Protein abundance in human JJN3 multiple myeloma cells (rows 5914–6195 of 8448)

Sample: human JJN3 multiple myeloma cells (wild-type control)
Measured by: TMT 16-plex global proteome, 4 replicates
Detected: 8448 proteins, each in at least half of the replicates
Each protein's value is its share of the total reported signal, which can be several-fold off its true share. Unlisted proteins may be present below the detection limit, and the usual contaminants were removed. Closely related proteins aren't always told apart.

| rank | gene | name | share (ppm) |
| --- | --- | --- | --- |
| 5914 | RNF115 | E3 ubiquitin-protein ligase RNF115 | 25 |
| 5915 | GPCPD1 | Glycerophosphocholine phosphodiesterase GPCPD1 | 25 |
| 5916 | USP30 | Ubiquitin carboxyl-terminal hydrolase 30 | 25 |
| 5917 | PDXP | Chronophin | 25 |
| 5918 | CRTC3 | CREB-regulated transcription coactivator 3 | 25 |
| 5919 | SNX14 | Sorting nexin-14 | 25 |
| 5920 | TLK1 | Serine/threonine-protein kinase tousled-like 1 | 25 |
| 5921 | PRPF38A | Pre-mRNA-splicing factor 38A | 25 |
| 5922 | EVI2A | Protein EVI2A | 25 |
| 5923 | MIGA2 | Mitoguardin 2 | 25 |
| 5924 | BLZF1 | Golgin-45 | 25 |
| 5925 | NDUFS5 | NADH dehydrogenase [ubiquinone] iron-sulfur protein 5 | 25 |
| 5926 | CYTH2 | Cytohesin-2 | 25 |
| 5927 | SDHC | Succinate dehydrogenase cytochrome b560 subunit, mitochondrial | 25 |
| 5928 | TPM1 | Tropomyosin alpha-1 chain | 25 |
| 5929 | AHCYL2 | Adenosylhomocysteinase 3 | 25 |
| 5930 | TXNIP | Thioredoxin-interacting protein | 25 |
| 5931 | MAPDA | N6-Methyl-AMP deaminase | 25 |
| 5932 | TRIAP1 | TP53-regulated inhibitor of apoptosis 1 | 25 |
| 5933 | ARF5 | ADP-ribosylation factor 5 | 25 |
| 5934 | PAM | Peptidyl-glycine alpha-amidating monooxygenase | 25 |
| 5935 | SLC25A46 | Mitochondrial outer membrane protein SLC25A46 | 25 |
| 5936 | STK11 | Serine/threonine-protein kinase STK11 | 25 |
| 5937 | STX3 | Syntaxin-3 | 25 |
| 5938 | ERLIN1 | Erlin-1 | 25 |
| 5939 | SMYD5 | Protein-lysine N-trimethyltransferase SMYD5 | 25 |
| 5940 | DXO | Decapping and exoribonuclease protein | 25 |
| 5941 | BLOC1S5 | Biogenesis of lysosome-related organelles complex 1 subunit 5 | 25 |
| 5942 | ZBTB17 | Zinc finger and BTB domain-containing protein 17 | 25 |
| 5943 | ETNK1 | Ethanolamine kinase 1 | 25 |
| 5944 | MIEN1 | Migration and invasion enhancer 1 | 25 |
| 5945 | SDC4 | Syndecan-4 | 25 |
| 5946 | MLLT3 | Protein AF-9 | 25 |
| 5947 | RTL8C/RTL8B | Retrotransposon Gag-like protein 8C | 25 |
| 5948 | NDUFB3 | NADH dehydrogenase [ubiquinone] 1 beta subcomplex subunit 3 | 25 |
| 5949 | DVL1/DVL1P1 | Segment polarity protein dishevelled homolog DVL-1 | 25 |
| 5950 | THUMPD2 | U6 snRNA (guanine-N(2))-methyltransferase THUMPD2 | 25 |
| 5951 | LIN52 | Protein lin-52 homolog | 25 |
| 5952 | ITPRIPL2 | Inositol 1,4,5-trisphosphate receptor-interacting protein-like 2 | 25 |
| 5953 | PPP1CC | Serine/threonine-protein phosphatase PP1-gamma catalytic subunit | 25 |
| 5954 | RGL1 | Ral guanine nucleotide dissociation stimulator-like 1 | 25 |
| 5955 | HDAC3 | Histone deacetylase 3 | 25 |
| 5956 | LILRB4 | Leukocyte immunoglobulin-like receptor subfamily B member 4 | 25 |
| 5957 | CCL3/CCL3L1 | C-C motif chemokine 3 | 25 |
| 5958 | ZNF184 | Zinc finger protein 184 | 25 |
| 5959 | SNAPC1 | snRNA-activating protein complex subunit 1 | 25 |
| 5960 | HABP4 | Intracellular hyaluronan-binding protein 4 | 25 |
| 5961 | TTYH2 | Protein tweety homolog 2 | 25 |
| 5962 | TXNDC15 | Thioredoxin domain-containing protein 15 | 25 |
| 5963 | ACYP1 | Acylphosphatase-1 | 25 |
| 5964 | SIAH2 | E3 ubiquitin-protein ligase SIAH2 | 25 |
| 5965 | RPS29 | Small ribosomal subunit protein uS14 | 25 |
| 5966 | FBXO9 | F-box only protein 9 | 25 |
| 5967 | SFMBT2 | Scm-like with four MBT domains protein 2 | 25 |
| 5968 | C2orf69 | Mitochondrial protein C2orf69 | 25 |
| 5969 | UNG | Uracil-DNA glycosylase | 25 |
| 5970 | STING1 | Stimulator of interferon genes protein | 25 |
| 5971 | PSMB6 | Proteasome subunit beta type-6 | 25 |
| 5972 | TAB2 | TGF-beta-activated kinase 1 and MAP3K7-binding protein 2 | 25 |
| 5973 | TMUB1 | Transmembrane and ubiquitin-like domain-containing protein 1 | 25 |
| 5974 | ZNF544 | Zinc finger protein 544 | 25 |
| 5975 | MCUR1 | Mitochondrial calcium uniporter regulator 1 | 25 |
| 5976 | TCF12 | Transcription factor 12 | 25 |
| 5977 | SDSL | Serine dehydratase-like | 25 |
| 5978 | C1GALT1C1 | C1GALT1-specific chaperone 1 | 25 |
| 5979 | HLCS | Biotin--protein ligase | 25 |
| 5980 | NT5E | 5'-nucleotidase | 25 |
| 5981 | NAA20 | N-alpha-acetyltransferase 20 | 25 |
| 5982 | F2RL3 | Proteinase-activated receptor 4 | 25 |
| 5983 | CKS1B | Cyclin-dependent kinases regulatory subunit 1 | 25 |
| 5984 | TTC14 | Tetratricopeptide repeat protein 14 | 24 |
| 5985 | DPM1 | Dolichol-phosphate mannosyltransferase subunit 1 | 24 |
| 5986 | PET117 | Protein PET117 homolog, mitochondrial | 24 |
| 5987 | SNAP47 | Synaptosomal-associated protein 47 | 24 |
| 5988 | MTRES1 | Mitochondrial transcription rescue factor 1 | 24 |
| 5989 | SNUPN | Snurportin-1 | 24 |
| 5990 | PDE5A | cGMP-specific 3',5'-cyclic phosphodiesterase | 24 |
| 5991 | NME3 | Nucleoside diphosphate kinase 3 | 24 |
| 5992 | RNF166 | E3 ubiquitin-protein ligase RNF166 | 24 |
| 5993 | TBL1X/TBL1Y | F-box-like/WD repeat-containing protein TBL1X | 24 |
| 5994 | LAX1 | Lymphocyte transmembrane adapter 1 | 24 |
| 5995 | TIMM9 | Mitochondrial import inner membrane translocase subunit Tim9 | 24 |
| 5996 | UBA7 | Ubiquitin-like modifier-activating enzyme 7 | 24 |
| 5997 | CARHSP1 | Calcium-regulated heat-stable protein 1 | 24 |
| 5998 | SLC25A53 | Solute carrier family 25 member 53 | 24 |
| 5999 | H2AC21 | Histone H2A type 2-B | 24 |
| 6000 | SDHAF4 | Succinate dehydrogenase assembly factor 4, mitochondrial | 24 |
| 6001 | THBS4 | Thrombospondin-4 | 24 |
| 6002 | SREBF1 | Sterol regulatory element-binding protein 1 | 24 |
| 6003 | ITGB8 | Integrin beta-8 | 24 |
| 6004 | BORCS7 | BLOC-1-related complex subunit 7 | 24 |
| 6005 | SCAMP2 | Secretory carrier-associated membrane protein 2 | 24 |
| 6006 | KIFAP3 | Kinesin-associated protein 3 | 24 |
| 6007 | ZBTB48 | Zinc finger and BTB domain-containing protein 48 | 24 |
| 6008 | AMDHD2 | N-acetylglucosamine-6-phosphate deacetylase | 24 |
| 6009 | LDB1 | LIM domain-binding protein 1 | 24 |
| 6010 | GALNT14 | Polypeptide N-acetylgalactosaminyltransferase 14 | 24 |
| 6011 | AGPAT1 | 1-acyl-sn-glycerol-3-phosphate acyltransferase alpha | 24 |
| 6012 | PRICKLE3 | Prickle planar cell polarity protein 3 | 24 |
| 6013 | UQCR10 | Cytochrome b-c1 complex subunit 9 | 24 |
| 6014 | CISD3 | CDGSH iron-sulfur domain-containing protein 3, mitochondrial | 24 |
| 6015 | MID1 | E3 ubiquitin-protein ligase Midline-1 | 24 |
| 6016 | ARHGAP25 | Rho GTPase-activating protein 25 | 24 |
| 6017 | CENPK | Centromere protein K | 24 |
| 6018 | CDCA7 | Cell division cycle-associated protein 7 | 24 |
| 6019 | GPC6 | Glypican-6 | 24 |
| 6020 | BAP1 | Ubiquitin carboxyl-terminal hydrolase BAP1 | 24 |
| 6021 | TMCO1 | Calcium load-activated calcium channel | 24 |
| 6022 | SCRN3 | Secernin-3 | 24 |
| 6023 | ZFP62 | Zinc finger protein 62 homolog | 24 |
| 6024 | TIMM8B | Mitochondrial import inner membrane translocase subunit Tim8 B | 24 |
| 6025 | TMEM68 | DGAT1/2-independent enzyme synthesizing storage lipids | 24 |
| 6026 | TNK2 | Activated CDC42 kinase 1 | 24 |
| 6027 | MMACHC | Cyanocobalamin reductase / alkylcobalamin dealkylase | 24 |
| 6028 | PPM1E | Protein phosphatase 1E | 24 |
| 6029 | YOD1 | Ubiquitin thioesterase OTU1 | 24 |
| 6030 | ARL6 | ADP-ribosylation factor-like protein 6 | 24 |
| 6031 | ARPP19 | cAMP-regulated phosphoprotein 19 | 24 |
| 6032 | CERS5 | Ceramide synthase 5 | 24 |
| 6033 | PRKAB1 | 5'-AMP-activated protein kinase subunit beta-1 | 24 |
| 6034 | HEATR5A | HEAT repeat-containing protein 5A | 24 |
| 6035 | UBE2A | Ubiquitin-conjugating enzyme E2 A | 24 |
| 6036 | VMA21 | Vacuolar ATPase assembly integral membrane protein VMA21 | 24 |
| 6037 | PTRH1 | Peptidyl-tRNA hydrolase | 24 |
| 6038 | CCDC61 | Centrosomal protein CCDC61 | 24 |
| 6039 | EBP | 3-beta-hydroxysteroid-Delta(8),Delta(7)-isomerase | 24 |
| 6040 | CCNL1 | Cyclin-L1 | 24 |
| 6041 | TMEM106B | Transmembrane protein 106B | 24 |
| 6042 | FAM210A | Protein FAM210A | 24 |
| 6043 | C6orf47 | Uncharacterized protein C6orf47 | 24 |
| 6044 | VKORC1 | Vitamin K epoxide reductase complex subunit 1 | 24 |
| 6045 | TSR2 | Pre-rRNA-processing protein TSR2 homolog | 24 |
| 6046 | NEDD4 | E3 ubiquitin-protein ligase NEDD4 | 24 |
| 6047 | FEZ2 | Fasciculation and elongation protein zeta-2 | 24 |
| 6048 | SOX2 | Transcription factor SOX-2 | 24 |
| 6049 | INO80E | INO80 complex subunit E | 24 |
| 6050 | DAD1 | Dolichyl-diphosphooligosaccharide--protein glycosyltransferase subunit DAD1 | 24 |
| 6051 | SPRYD4 | SPRY domain-containing protein 4 | 24 |
| 6052 | OTUD3 | OTU domain-containing protein 3 | 24 |
| 6053 | WDTC1 | WD and tetratricopeptide repeats protein 1 | 24 |
| 6054 | SENP5 | Sentrin-specific protease 5 | 24 |
| 6055 | NFKBIL1 | NF-kappa-B inhibitor-like protein 1 | 24 |
| 6056 | RGN | Regucalcin | 24 |
| 6057 | C18orf32 | UPF0729 protein C18orf32 | 24 |
| 6058 | MNT | Max-binding protein MNT | 24 |
| 6059 | PTPN7 | Tyrosine-protein phosphatase non-receptor type 7 | 24 |
| 6060 | VKORC1L1 | vitamin-K-epoxide reductase (warfarin-sensitive) | 24 |
| 6061 | ASPHD2 | Aspartate beta-hydroxylase domain-containing protein 2 | 24 |
| 6062 | PIK3C2B | Phosphatidylinositol 4-phosphate 3-kinase C2 domain-containing subunit beta | 24 |
| 6063 | TCHP | Trichoplein keratin filament-binding protein | 24 |
| 6064 | SNX11 | Sorting nexin-11 | 24 |
| 6065 | FCF1 | rRNA-processing protein FCF1 homolog | 24 |
| 6066 | MFSD6 | Major facilitator superfamily domain-containing protein 6 | 24 |
| 6067 | WDR41 | WD repeat-containing protein 41 | 24 |
| 6068 | GLRX5 | Glutaredoxin-related protein 5, mitochondrial | 23 |
| 6069 | CCDC59 | Thyroid transcription factor 1-associated protein 26 | 23 |
| 6070 | SLC20A2 | Sodium-dependent phosphate transporter 2 | 23 |
| 6071 | TIAM1 | Rho guanine nucleotide exchange factor TIAM1 | 23 |
| 6072 | RAB33B | Ras-related protein Rab-33B | 23 |
| 6073 | CES2 | Cocaine esterase | 23 |
| 6074 | TRIM36 | E3 ubiquitin-protein ligase TRIM36 | 23 |
| 6075 | SLC30A6 | Zinc transporter 6 | 23 |
| 6076 | NTAN1 | Protein N-terminal asparagine amidohydrolase | 23 |
| 6077 | SLC38A5 | Sodium-coupled neutral amino acid transporter 5 | 23 |
| 6078 | SELPLG | P-selectin glycoprotein ligand 1 | 23 |
| 6079 | GPN1 | GPN-loop GTPase 1 | 23 |
| 6080 | FNTB | Protein farnesyltransferase subunit beta | 23 |
| 6081 | SNRNP27 | U4/U6.U5 small nuclear ribonucleoprotein 27 kDa protein | 23 |
| 6082 | BPGM | Bisphosphoglycerate mutase | 23 |
| 6083 | TOR2A | Torsin-2A | 23 |
| 6084 | PRMT6 | Protein arginine N-methyltransferase 6 | 23 |
| 6085 | ARRDC1 | Arrestin domain-containing protein 1 | 23 |
| 6086 | EMC7 | Endoplasmic reticulum membrane protein complex subunit 7 | 23 |
| 6087 | RDH10 | Retinol dehydrogenase 10 | 23 |
| 6088 | GALNT4 | Polypeptide N-acetylgalactosaminyltransferase 4 | 23 |
| 6089 | FTH1 | Ferritin heavy chain | 23 |
| 6090 | DNAJB2 | DnaJ homolog subfamily B member 2 | 23 |
| 6091 | POLR2G | DNA-directed RNA polymerase II subunit RPB7 | 23 |
| 6092 | LSM2 | U6 snRNA-associated Sm-like protein LSm2 | 23 |
| 6093 | ARMC5 | Armadillo repeat-containing protein 5 | 23 |
| 6094 | PLCH1 | 1-phosphatidylinositol 4,5-bisphosphate phosphodiesterase eta-1 | 23 |
| 6095 | MTRFR | Mitochondrial translation release factor in rescue | 23 |
| 6096 | ACVR1 | Activin receptor type-1 | 23 |
| 6097 | JADE1 | Protein Jade-1 | 23 |
| 6098 | HDHD3 | Haloacid dehalogenase-like hydrolase domain-containing protein 3 | 23 |
| 6099 | TSR3 | 18S rRNA aminocarboxypropyltransferase | 23 |
| 6100 | LRP10 | Low-density lipoprotein receptor-related protein 10 | 23 |
| 6101 | ZNG1B | Zinc-regulated GTPase metalloprotein activator 1B | 23 |
| 6102 | NME6 | Nucleoside diphosphate kinase 6 | 23 |
| 6103 | REEP6 | Receptor expression-enhancing protein 6 | 23 |
| 6104 | ST8SIA4 | CMP-N-acetylneuraminate-poly-alpha-2,8-sialyltransferase | 23 |
| 6105 | PODXL | Podocalyxin | 23 |
| 6106 | CDIPT | CDP-diacylglycerol--inositol 3-phosphatidyltransferase | 23 |
| 6107 | NEO1 | Neogenin | 23 |
| 6108 | PRKACB | cAMP-dependent protein kinase catalytic subunit beta | 23 |
| 6109 | MTFMT | Methionyl-tRNA formyltransferase, mitochondrial | 23 |
| 6110 | LRRC14 | Leucine-rich repeat-containing protein 14 | 23 |
| 6111 | REL | Proto-oncogene c-Rel | 23 |
| 6112 | PLSCR1 | Phospholipid scramblase 1 | 23 |
| 6113 | MCUB | Calcium uniporter regulatory subunit MCUb, mitochondrial | 23 |
| 6114 | VPS54 | Vacuolar protein sorting-associated protein 54 | 23 |
| 6115 | TGFBI | Transforming growth factor-beta-induced protein ig-h3 | 23 |
| 6116 | PPP2R3C | Serine/threonine-protein phosphatase 2A regulatory subunit B'' subunit gamma | 23 |
| 6117 | FIG4 | Polyphosphoinositide phosphatase | 23 |
| 6118 | KDM8 | Bifunctional peptidase and arginyl-hydroxylase JMJD5 | 23 |
| 6119 | DCAKD | Dephospho-CoA kinase domain-containing protein | 23 |
| 6120 | MYNN | Myoneurin | 23 |
| 6121 | FBXL15 | F-box/LRR-repeat protein 15 | 23 |
| 6122 | ADD2 | Beta-adducin | 23 |
| 6123 | APBA3 | Amyloid-beta A4 precursor protein-binding family A member 3 | 23 |
| 6124 | TCIRG1 | V-type proton ATPase 116 kDa subunit a 3 | 23 |
| 6125 | TOMM5 | Mitochondrial import receptor subunit TOM5 homolog | 23 |
| 6126 | UQCC1 | Ubiquinol-cytochrome c reductase complex assembly factor 1 | 23 |
| 6127 | RIC8B | Chaperone Ric-8B | 23 |
| 6128 | PDF | Peptide deformylase, mitochondrial | 23 |
| 6129 | KAT5 | Histone acetyltransferase KAT5 | 23 |
| 6130 | MAP7 | Ensconsin | 23 |
| 6131 | ACD | Adrenocortical dysplasia protein homolog | 23 |
| 6132 | PGM2L1 | Glucose 1,6-bisphosphate synthase | 23 |
| 6133 | MKRN1 | E3 ubiquitin-protein ligase makorin-1 | 23 |
| 6134 | TSPAN31 | Tetraspanin-31 | 23 |
| 6135 | CPPED1 | Serine/threonine-protein phosphatase CPPED1 | 23 |
| 6136 | NPEPL1 | Probable aminopeptidase NPEPL1 | 23 |
| 6137 | TRUB2 | Pseudouridylate synthase TRUB2, mitochondrial | 23 |
| 6138 | PPP4R3C | Protein PPP4R3C | 23 |
| 6139 | ATP6V1F | V-type proton ATPase subunit F | 23 |
| 6140 | ISCA2 | Iron-sulfur cluster assembly 2 homolog, mitochondrial | 23 |
| 6141 | BCAR1 | Breast cancer anti-estrogen resistance protein 1 | 23 |
| 6142 | ZKSCAN4 | Zinc finger protein with KRAB and SCAN domains 4 | 23 |
| 6143 | INO80C | INO80 complex subunit C | 22 |
| 6144 | HMBOX1 | Homeobox-containing protein 1 | 22 |
| 6145 | RSAD1 | Radical S-adenosyl methionine domain-containing protein 1, mitochondrial | 22 |
| 6146 | JUN | Transcription factor Jun | 22 |
| 6147 | MFSD1 | Lysosomal dipeptide transporter MFSD1 | 22 |
| 6148 | ATP5MJ | ATP synthase F(0) complex subunit j, mitochondrial | 22 |
| 6149 | POLK | DNA polymerase kappa | 22 |
| 6150 | TSSC4 | U5 small nuclear ribonucleoprotein TSSC4 | 22 |
| 6151 | ZSWIM8 | Zinc finger SWIM domain-containing protein 8 | 22 |
| 6152 | ZNF696 | Zinc finger protein 696 | 22 |
| 6153 | GBA2 | Non-lysosomal glucosylceramidase | 22 |
| 6154 | ISOC1 | Isochorismatase domain-containing protein 1 | 22 |
| 6155 | SIPA1L3 | Signal-induced proliferation-associated 1-like protein 3 | 22 |
| 6156 | PMM1 | Phosphomannomutase 1 | 22 |
| 6157 | TIPIN | TIMELESS-interacting protein | 22 |
| 6158 | ATG101 | Autophagy-related protein 101 | 22 |
| 6159 | BMP8B/BMP8A | Bone morphogenetic protein 8B | 22 |
| 6160 | MTUS1 | Microtubule-associated tumor suppressor 1 | 22 |
| 6161 | ZNF652 | Zinc finger protein 652 | 22 |
| 6162 | MISP3 | Uncharacterized protein MISP3 | 22 |
| 6163 | SIVA1 | Apoptosis regulatory protein Siva | 22 |
| 6164 | RNF181 | E3 ubiquitin-protein ligase RNF181 | 22 |
| 6165 | MTFR2 | Mitochondrial fission regulator 2 | 22 |
| 6166 | GGNBP2 | Gametogenetin-binding protein 2 | 22 |
| 6167 | SETD5 | Histone-lysine N-methyltransferase SETD5 | 22 |
| 6168 | REEP4 | Receptor expression-enhancing protein 4 | 22 |
| 6169 | ING1 | Inhibitor of growth protein 1 | 22 |
| 6170 | GNA12 | Guanine nucleotide-binding protein subunit alpha-12 | 22 |
| 6171 | MMP16 | Matrix metalloproteinase-16 | 22 |
| 6172 | ENY2 | Transcription and mRNA export factor ENY2 | 22 |
| 6173 | AP1AR | AP-1 complex-associated regulatory protein | 22 |
| 6174 | ZBTB14 | Zinc finger and BTB domain-containing protein 14 | 22 |
| 6175 | RNF149 | E3 ubiquitin-protein ligase RNF149 | 22 |
| 6176 | BRCA2 | Breast cancer type 2 susceptibility protein | 22 |
| 6177 | TRAM2 | Translocating chain-associated membrane protein 2 | 22 |
| 6178 | LSM7 | U6 snRNA-associated Sm-like protein LSm7 | 22 |
| 6179 | SPIN1 | Spindlin-1 | 22 |
| 6180 | TSTD1 | Thiosulfate:glutathione sulfurtransferase | 22 |
| 6181 | RINL | Ras and Rab interactor-like protein | 22 |
| 6182 | NRCAM | Neuronal cell adhesion molecule | 22 |
| 6183 | MAD2L1 | Mitotic spindle assembly checkpoint protein MAD2A | 22 |
| 6184 | RPL37A | Large ribosomal subunit protein eL43 | 22 |
| 6185 | MCL1 | Induced myeloid leukemia cell differentiation protein Mcl-1 | 22 |
| 6186 | WDR35 | WD repeat-containing protein 35 | 22 |
| 6187 | LRRC20 | Leucine-rich repeat-containing protein 20 | 22 |
| 6188 | DERPC | Decreased expression in renal and prostate cancer protein | 22 |
| 6189 | CHCHD7 | Coiled-coil-helix-coiled-coil-helix domain-containing protein 7 | 22 |
| 6190 | SLC23A2 | Solute carrier family 23 member 2 | 22 |
| 6191 | ZNF227 | Zinc finger protein 227 | 22 |
| 6192 | RBFOX2/RBFOX1 | RNA binding protein fox-1 homolog 2 | 22 |
| 6193 | SERF2 | Small EDRK-rich factor 2 | 22 |
| 6194 | SPIN2B/SPIN2A | Spindlin-2B | 22 |
| 6195 | IFT80/TRIM59 | Intraflagellar transport protein 80 homolog | 22 |